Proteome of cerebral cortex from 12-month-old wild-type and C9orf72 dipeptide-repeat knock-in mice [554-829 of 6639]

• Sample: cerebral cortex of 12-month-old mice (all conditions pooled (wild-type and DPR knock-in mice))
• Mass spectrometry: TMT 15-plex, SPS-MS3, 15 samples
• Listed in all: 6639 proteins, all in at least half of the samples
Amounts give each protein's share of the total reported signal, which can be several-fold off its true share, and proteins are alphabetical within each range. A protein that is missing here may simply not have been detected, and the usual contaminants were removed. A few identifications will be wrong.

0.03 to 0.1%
Actr3 (Actin-related protein 3) [Q99JY9]; Afg3l2 (Mitochondrial inner membrane m-AAA protease component AFG3L2) [Q8JZQ2]; Akr1a1 (Aldo-keto reductase family 1 member A1) [Q9JII6]; Ap1g1 (AP-1 complex subunit gamma-1) [P22892]; Atp1b2 (Sodium/potassium-transporting ATPase subunit beta-2) [P14231]; Bpnt1 (3'(2'),5'-bisphosphate nucleotidase 1) [Q9Z0S1]; Cab39 (Calcium-binding protein 39) [Q06138]; Cadm1 (Cell adhesion molecule 1) [Q8R5M8]; Caskin1 (Caskin-1) [Q6P9K8]; Cltb (Clathrin light chain B) [Q6IRU5].
Cntnap2 (Contactin-associated protein-like 2) [Q9CPW0]; Cpne6 (Copine-6) [Q9Z140]; Crym (Ketimine reductase mu-crystallin) [O54983]; Ctnnd2 (Catenin delta-2) [O35927]; Cul3 (Cullin-3) [Q9JLV5]; Dars1 (Aspartate--tRNA ligase, cytoplasmic) [Q922B2]; Dbi (Acyl-CoA-binding protein) [P31786]; Ddt (D-dopachrome decarboxylase) [O35215]; Ddx39b (Spliceosome RNA helicase Ddx39b) [Q9Z1N5]; Dlg1 (Disks large homolog 1) [Q811D0].
Dlg3 (Disks large homolog 3) [P70175]; Dpp10 (Inactive dipeptidyl peptidase 10) [Q6NXK7]; Dpysl4 (Dihydropyrimidinase-related protein 4) [O35098]; Ehd3 (EH domain-containing protein 3) [Q9QXY6]; Eif3a (Eukaryotic translation initiation factor 3 subunit A) [P23116]; Eif5a (Eukaryotic translation initiation factor 5A-1) [P63242]; Eprs1 (Bifunctional glutamate/proline--tRNA ligase) [Q8CGC7]; Eps15l1 (Epidermal growth factor receptor substrate 15-like 1) [Q60902]; Flna (Filamin-A) [Q8BTM8]; Flot2 (Flotillin-2) [Q60634].
Gad1 (Glutamate decarboxylase 1) [P48318]; Gad2 (Glutamate decarboxylase 2) [P48320]; Git1 (ARF GTPase-activating protein GIT1) [Q68FF6]; Gpd1 (Glycerol-3-phosphate dehydrogenase [NAD(+)], cytoplasmic) [P13707]; Gria3 (Glutamate receptor 3) [Q9Z2W9]; Grm3 (Metabotropic glutamate receptor 3) [Q9QYS2]; H1-0 (Histone H1.0) [P10922]; Hadhb (Trifunctional enzyme subunit beta, mitochondrial) [Q99JY0]; Hapln1 (Hyaluronan and proteoglycan link protein 1) [Q9QUP5]; Hnrnpa0 (Heterogeneous nuclear ribonucleoprotein A0) [Q9CX86].
Hnrnpdl (Heterogeneous nuclear ribonucleoprotein D-like) [Q9Z130]; Hnrnpul2 (Heterogeneous nuclear ribonucleoprotein U-like protein 2) [Q00PI9]; Hprt1 (Hypoxanthine-guanine phosphoribosyltransferase) [P00493]; Htt (Huntingtin) [P42859]; Igsf8 (Immunoglobulin superfamily member 8) [Q8R366]; Iqsec1 (IQ motif and SEC7 domain-containing protein 1) [Q8R0S2]; Iqsec2 (IQ motif and SEC7 domain-containing protein 2) [Q5DU25]; Khsrp (Far upstream element-binding protein 2) [Q3U0V1]; Kiaa0513 (Uncharacterized protein KIAA0513) [Q8R0A7]; Kif2a (Kinesin-like protein KIF2A) [P28740].
Lancl2 (LanC-like protein 2) [Q9JJK2]; Lgalsl (Galectin-related protein) [Q8VED9]; Lmnb2 (Lamin-B2) [P21619]; Macroh2a1 (Core histone macro-H2A.1) [Q9QZQ8]; Macroh2a2 (Core histone macro-H2A.2) [Q8CCK0]; Mag (Myelin-associated glycoprotein) [P20917]; Map4 (Microtubule-associated protein 4) [P27546]; Mark1 (Serine/threonine-protein kinase MARK1) [Q8VHJ5]; Me3 (NADP-dependent malic enzyme, mitochondrial) [Q8BMF3]; Msn (Moesin) [P26041].
Mtarc2 (Mitochondrial amidoxime reducing component 2) [Q922Q1]; Ncam2 (Neural cell adhesion molecule 2) [O35136]; Ndufa12 (NADH dehydrogenase [ubiquinone] 1 alpha subcomplex subunit 12) [Q7TMF3]; Ndufb10 (NADH dehydrogenase [ubiquinone] 1 beta subcomplex subunit 10) [Q9DCS9]; Ndufb11 (NADH dehydrogenase [ubiquinone] 1 beta subcomplex subunit 11, mitochondrial) [O09111]; Nf1 (Neurofibromin) [Q04690]; Ngef (Ephexin-1) [Q8CHT1]; Nme2 (Nucleoside diphosphate kinase B) [Q01768]; Nrxn1 (Neurexin-1) [Q9CS84]; Olfm1 (Noelin) [O88998].
P4hb (Protein disulfide-isomerase) [P09103]; Pcca (Propionyl-CoA carboxylase alpha chain, mitochondrial) [Q91ZA3]; Pdcd6ip (Programmed cell death 6-interacting protein) [Q9WU78]; Pdia4 (Protein disulfide-isomerase A4) [P08003]; Phb1 (Prohibitin 1) [P67778]; Phpt1 (14 kDa phosphohistidine phosphatase) [Q9DAK9]; Por (NADPH--cytochrome P450 reductase) [P37040]; Ppib (Peptidyl-prolyl cis-trans isomerase B) [P24369]; Ppp1r7 (Protein phosphatase 1 regulatory subunit 7) [Q3UM45]; Ppp2r2a (Serine/threonine-protein phosphatase 2A 55 kDa regulatory subunit B alpha isoform) [Q6P1F6].
Psma2 (Proteasome subunit alpha type-2) [P49722]; Psma5 (Proteasome subunit alpha type-5) [Q9Z2U1]; Psmc3 (26S proteasome regulatory subunit 6A) [O88685]; Psmd1 (26S proteasome non-ATPase regulatory subunit 1) [Q3TXS7]; Ptprd (Receptor-type tyrosine-protein phosphatase delta) [Q64487]; Pzp (Pregnancy zone protein) [Q61838]; Rab3gap2 (Rab3 GTPase-activating protein non-catalytic subunit) [Q8BMG7]; Rab5a (Ras-related protein Rab-5A) [Q9CQD1]; Rhog (Rho-related GTP-binding protein RhoG) [P84096]; Rpl15 (Large ribosomal subunit protein eL15) [Q9CZM2].
Rpl3 (Large ribosomal subunit protein uL3) [P27659]; Rpn1 (Dolichyl-diphosphooligosaccharide--protein glycosyltransferase subunit 1) [Q91YQ5]; Rps2 (Small ribosomal subunit protein uS5) [P25444]; Sbf1 (Myotubularin-related protein 5) [Q6ZPE2]; Scai (Protein SCAI) [Q8C8N2]; Sfpq (Splicing factor, proline- and glutamine-rich) [Q8VIJ6]; Skp1 (S-phase kinase-associated protein 1) [Q9WTX5]; Skt (Sickle tail protein) [A2AQ25]; Slc17a7 (Vesicular glutamate transporter 1) [Q3TXX4]; Sorbs2 (Sorbin and SH3 domain-containing protein 2) [Q3UTJ2].
St13 (Hsc70-interacting protein) [Q99L47]; Stmn1 (Stathmin) [P54227]; Tars1 (Threonine--tRNA ligase 1, cytoplasmic) [Q9D0R2]; Tln1 (Talin-1) [P26039]; Tom1l2 (TOM1-like protein 2) [Q5SRX1]; Trio (Triple functional domain protein) [Q0KL02]; Ube2v1 (Ubiquitin-conjugating enzyme E2 variant 1) [Q9CZY3]; Vars1 (Valine--tRNA ligase) [Q9Z1Q9]; Wars1 (Tryptophan--tRNA ligase, cytoplasmic) [P32921]; Wdr37 (WD repeat-containing protein 37) [Q8CBE3].

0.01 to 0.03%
Abr (Active breakpoint cluster region-related protein) [Q5SSL4]; Acad9 (Complex I assembly factor ACAD9, mitochondrial) [Q8JZN5]; Acsbg1 (Long-chain-fatty-acid--CoA ligase ACSBG1) [Q99PU5]; Ahcy (Adenosylhomocysteinase) [P50247]; Aifm1 (Apoptosis-inducing factor 1, mitochondrial) [Q9Z0X1]; Ak3 (GTP:AMP phosphotransferase AK3, mitochondrial) [Q9WTP7]; Akr1b1 (Aldo-keto reductase family 1 member B1) [P45376]; Anxa7 (Annexin A7) [Q07076]; Ap1m1 (AP-1 complex subunit mu-1) [P35585]; Arhgdia (Rho GDP-dissociation inhibitor 1) [Q99PT1]; Arhgef7 (Rho guanine nucleotide exchange factor 7) [Q9ES28]; Atl1 (Atlastin-1) [Q8BH66]; Atp5f1e (ATP synthase F(1) complex subunit epsilon, mitochondrial) [P56382]; Atp5pd (ATP synthase peripheral stalk subunit d, mitochondrial) [Q9DCX2]; Atp6v1f (V-type proton ATPase subunit F) [Q9D1K2]; Bcas1 (Breast carcinoma-amplified sequence 1 homolog) [Q80YN3]; Cask (Peripheral plasma membrane protein CASK) [O70589]; Cdc42 (Cell division control protein 42 homolog) [P60766]; Cdc42bpb (Serine/threonine-protein kinase MRCK beta) [Q7TT50]; Cend1 (Cell cycle exit and neuronal differentiation protein 1) [Q9JKC6].
Chchd6 (MICOS complex subunit Mic25) [Q91VN4]; Cit (Citron Rho-interacting kinase) [P49025]; Clip1 (CAP-Gly domain-containing linker protein 1) [Q922J3]; Cntn2 (Contactin-2) [Q61330]; Cryab (Alpha-crystallin B chain) [P23927]; Csnk2a1 (Casein kinase II subunit alpha) [Q60737]; Csrp1 (Cysteine and glycine-rich protein 1) [P97315]; Ctnnd1 (Catenin delta-1) [P30999]; Cul1 (Cullin-1) [Q9WTX6]; Diras2 (GTP-binding protein Di-Ras2) [Q5PR73]; Dlgap3 (Disks large-associated protein 3) [Q6PFD5]; Dnaja1 (DnaJ homolog subfamily A member 1) [P63037]; Dnaja2 (DnaJ homolog subfamily A member 2) [Q9QYJ0]; Dnajc5 (DnaJ homolog subfamily C member 5) [P60904]; Dpp3 (Dipeptidyl peptidase 3) [Q99KK7]; Dpysl5 (Dihydropyrimidinase-related protein 5) [Q9EQF6]; Dync1li1 (Cytoplasmic dynein 1 light intermediate chain 1) [Q8R1Q8]; Dynll1 (Dynein light chain 1, cytoplasmic) [P63168]; Dynll2 (Dynein light chain 2, cytoplasmic) [Q9D0M5]; Eci1 (Enoyl-CoA delta isomerase 1, mitochondrial) [P42125].
Eef1g (Elongation factor 1-gamma) [Q9D8N0]; Efr3b (Protein EFR3 homolog B) [Q6ZQ18]; Epdr1 (Mammalian ependymin-related protein 1) [Q99M71]; Etfb (Electron transfer flavoprotein subunit beta) [Q9DCW4]; Ezr (Ezrin) [P26040]; Fabp3 (Fatty acid-binding protein, heart) [P11404]; Fabp5 (Fatty acid-binding protein 5) [Q05816]; Fbxl16 (F-box/LRR-repeat protein 16) [A2RT62]; Fech (Ferrochelatase, mitochondrial) [P22315]; Gabbr1 (Gamma-aminobutyric acid type B receptor subunit 1) [Q9WV18]; Gdap1 (Ganglioside-induced differentiation-associated protein 1) [O88741]; Gk (Glycerol kinase) [Q64516]; Glg1 (Golgi apparatus protein 1) [Q61543]; Gmps (GMP synthase [glutamine-hydrolyzing]) [Q3THK7]; Gnai2 (Guanine nucleotide-binding protein G(i) subunit alpha-2) [P08752]; Gpm6a (Neuronal membrane glycoprotein M6-a) [P35802]; Grin2b (Glutamate receptor ionotropic, NMDA 2B) [Q01097]; Grm2 (Metabotropic glutamate receptor 2) [Q14BI2]; Gsk3b (Glycogen synthase kinase-3 beta) [Q9WV60]; Gucy1b1 (Guanylate cyclase soluble subunit beta-1) [O54865].
H1-4 (Histone H1.4) [P43274]; H2ax (Histone H2AX) [P27661]; Hdhd2 (Haloacid dehalogenase-like hydrolase domain-containing protein 2) [Q3UGR5]; Hip1r (Huntingtin-interacting protein 1-related protein) [Q9JKY5]; Hnrnpab (Heterogeneous nuclear ribonucleoprotein A/B) [Q99020]; Hnrnpm (Heterogeneous nuclear ribonucleoprotein M) [Q9D0E1]; Hras (GTPase HRas) [Q61411]; Huwe1 (E3 ubiquitin-protein ligase HUWE1) [Q7TMY8]; Icam5 (Intercellular adhesion molecule 5) [Q60625]; Inpp4a (Inositol polyphosphate-4-phosphatase type I A) [Q9EPW0]; Itpa (Inosine triphosphate pyrophosphatase) [Q9D892]; Klc1 (Kinesin light chain 1) [O88447]; L1cam (Neural cell adhesion molecule L1) [P11627]; Lrrc57 (Leucine-rich repeat-containing protein 57) [Q9D1G5]; Lrrc7 (Leucine-rich repeat-containing protein 7) [Q80TE7]; Maoa (Amine oxidase [flavin-containing] A) [Q64133]; Maob (Amine oxidase [flavin-containing] B) [Q8BW75]; Me1 (NADP-dependent malic enzyme) [P06801]; Mical3 ([F-actin]-monooxygenase MICAL3) [Q8CJ19]; Mthfd1l (Monofunctional C1-tetrahydrofolate synthase, mitochondrial) [Q3V3R1].
Mtor (Serine/threonine-protein kinase mTOR) [Q9JLN9]; Myef2 (Myelin expression factor 2) [Q8C854]; Nap1l1 (Nucleosome assembly protein 1-like 1) [P28656]; Ncald (Neurocalcin-delta) [Q91X97]; Ndufa2 (NADH dehydrogenase [ubiquinone] 1 alpha subcomplex subunit 2) [Q9CQ75]; Ndufa5 (NADH dehydrogenase [ubiquinone] 1 alpha subcomplex subunit 5) [Q9CPP6]; Ndufs6 (NADH dehydrogenase [ubiquinone] iron-sulfur protein 6, mitochondrial) [P52503]; Ndufv2 (NADH dehydrogenase [ubiquinone] flavoprotein 2, mitochondrial) [Q9D6J6]; Nebl (LIM zinc-binding domain-containing Nebulette) [Q9DC07]; Necap1 (Adaptin ear-binding coat-associated protein 1) [Q9CR95]; Npm1 (Nucleophosmin) [Q61937]; Ntrk2 (BDNF/NT-3 growth factors receptor) [P15209]; Nudc (Nuclear migration protein nudC) [O35685]; Ola1 (Obg-like ATPase 1) [Q9CZ30]; Pacs1 (Phosphofurin acidic cluster sorting protein 1) [Q8K212]; Pccb (Propionyl-CoA carboxylase beta chain, mitochondrial) [Q99MN9]; Pdhx (Pyruvate dehydrogenase protein X component, mitochondrial) [Q8BKZ9]; Pdxp (Chronophin) [P60487]; Pfn2 (Profilin-2) [Q9JJV2]; Phf24 (PHD finger protein 24) [Q80TL4].
Phgdh (D-3-phosphoglycerate dehydrogenase) [Q61753]; Phlda3 (Pleckstrin homology-like domain family A member 3) [Q9WV95]; Phyhip (Phytanoyl-CoA hydroxylase-interacting protein) [Q8K0S0]; Pip5k1c (Phosphatidylinositol 4-phosphate 5-kinase type-1 gamma) [O70161]; Pitpnm2 (Membrane-associated phosphatidylinositol transfer protein 2) [Q6ZPQ6]; Pls3 (Plastin-3) [Q99K51]; Plxna1 (Plexin-A1) [P70206]; Plxna4 (Plexin-A4) [Q80UG2]; Ppa2 (Inorganic pyrophosphatase 2, mitochondrial) [Q91VM9]; Prep (Prolyl endopeptidase) [Q9QUR6]; Prkar2a (cAMP-dependent protein kinase type II-alpha regulatory subunit) [P12367]; Prpf8 (Pre-mRNA-processing-splicing factor 8) [Q99PV0]; Prrt2 (Proline-rich transmembrane protein 2) [E9PUL5]; Prxl2a (Peroxiredoxin-like 2A) [Q9CYH2]; Psma1 (Proteasome subunit alpha type-1) [Q9R1P4]; Psma7 (Proteasome subunit alpha type-7) [Q9Z2U0]; Psmc5 (26S proteasome regulatory subunit 8) [P62196]; Psmc6 (26S proteasome regulatory subunit 10B) [P62334]; Psmd11 (26S proteasome non-ATPase regulatory subunit 11) [Q8BG32]; Ptpn11 (Tyrosine-protein phosphatase non-receptor type 11) [P35235].
Rab10 (Ras-related protein Rab-10) [P61027]; Rab3c (Ras-related protein Rab-3C) [P62823]; Rab6a (Ras-related protein Rab-6A) [P35279]; Rab6b (Ras-related protein Rab-6B) [P61294]; Rad23b (UV excision repair protein RAD23 homolog B) [P54728]; Rars1 (Arginine--tRNA ligase, cytoplasmic) [Q9D0I9]; Rhob (Rho-related GTP-binding protein RhoB) [P62746]; Rims1 (Regulating synaptic membrane exocytosis protein 1) [Q99NE5]; Rpl12 (Large ribosomal subunit protein uL11) [P35979]; Rpl23 (Large ribosomal subunit protein uL14) [P62830]; Rpl34 (Large ribosomal subunit protein eL34) [Q9D1R9]; Rpl5 (Large ribosomal subunit protein uL18) [P47962]; Rpl7 (Large ribosomal subunit protein uL30) [P14148]; Rpl7a (Large ribosomal subunit protein eL8) [P12970]; Rps13 (Small ribosomal subunit protein uS15) [P62301]; Rps27a/Ubb/Ubc (Ubiquitin-ribosomal protein eS31 fusion protein) [P62983]; Rps5 (Small ribosomal subunit protein uS7) [P97461]; Rps6 (Small ribosomal subunit protein eS6) [P62754]; Rps7 (Small ribosomal subunit protein eS7) [P62082]; Rtcb (RNA-splicing ligase RtcB homolog) [Q99LF4].
Samm50 (Sorting and assembly machinery component 50 homolog) [Q8BGH2]; Sardh (Sarcosine dehydrogenase, mitochondrial) [Q99LB7]; Scn2a (Sodium channel protein type 2 subunit alpha) [B1AWN6]; Sec31a (Protein transport protein Sec31A) [Q3UPL0]; Septin11 (Septin-11) [Q8C1B7]; Shank2 (SH3 and multiple ankyrin repeat domains protein 2) [Q80Z38]; Slc12a2 (Solute carrier family 12 member 2) [P55012]; Sncb (Beta-synuclein) [Q91ZZ3]; Srgap3 (SLIT-ROBO Rho GTPase-activating protein 3) [Q812A2]; Srr (Serine racemase) [Q9QZX7]; Stx12 (Syntaxin-12) [Q9ER00]; Syt7 (Synaptotagmin-7) [Q9R0N7]; Thy1 (Thy-1 membrane glycoprotein) [P01831]; Tpr (Nucleoprotein TPR) [F6ZDS4]; Trim28 (Transcription intermediary factor 1-beta) [Q62318]; Tspan7 (Tetraspanin-7) [Q62283]; Tst (Thiosulfate sulfurtransferase) [P52196]; Ubr4 (E3 ubiquitin-protein ligase UBR4) [A2AN08]; Unc13a (Protein unc-13 homolog A) [Q4KUS2]; Uqcrb (Cytochrome b-c1 complex subunit 7) [Q9D855].
Uqcrq (Cytochrome b-c1 complex subunit 8) [Q9CQ69]; Uso1 (General vesicular transport factor p115) [Q9Z1Z0]; Vat1 (Synaptic vesicle membrane protein VAT-1 homolog) [Q62465]; Vps26b (Vacuolar protein sorting-associated protein 26B) [Q8C0E2]; Xpo1 (Exportin-1) [Q6P5F9]; Ywhab (14-3-3 protein beta/alpha) [Q9CQV8].